Plasmodium falciparum PFS230 – Gametocyte surface protein P230

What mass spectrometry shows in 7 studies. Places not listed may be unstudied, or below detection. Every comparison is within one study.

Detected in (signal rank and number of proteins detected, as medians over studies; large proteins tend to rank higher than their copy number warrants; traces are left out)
- stage V gametocytes: rank 32 of 2300 (1 study)
- gametocytes: rank 58 of 3300 (2 studies, 23 to 94)
- ookinetes: rank 38 of 1400 (1 study)
- cultured cells: rank 940 of 3800 (2 studies, 96 to 1800)

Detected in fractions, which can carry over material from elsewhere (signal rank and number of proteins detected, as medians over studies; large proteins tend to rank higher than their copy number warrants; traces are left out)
- gametocytes, 45-60% sucrose fraction: rank 4 of 1700 (1 study)
- gametocytes, 25-35% sucrose fraction: rank 9 of 1600 (1 study)
- gametocytes, 35-45% sucrose fraction: rank 11 of 1700 (1 study)

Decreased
- Plasmodium falciparum gametocytes in cultured human red blood cells; GD1 knockout vs wild type, day 3: 5.9x (n=5)
- Plasmodium falciparum gametocytes in cultured human red blood cells; GD1 knockout vs wild type, day 5: 7.5x (n=5)

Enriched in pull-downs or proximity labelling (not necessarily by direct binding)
- anti-FLAG pull-downs from stage V gametocytes of Plasmodium falciparum NF54/iGP2; Pfs230-FLAG pull-down vs wild-type (untagged) pull-down: 1200x (n=3)